**B2RDT9 (Zinc finger protein 830), Homo sapiens**

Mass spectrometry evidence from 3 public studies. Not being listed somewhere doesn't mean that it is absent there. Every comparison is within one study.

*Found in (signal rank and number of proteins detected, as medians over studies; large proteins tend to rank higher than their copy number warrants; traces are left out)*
AML cells; #2500 of 5700 (1 study)
TIG-3 cells; #2800 of 6700 (1 study)
THP-1 cells; #3100 of 4800 (1 study)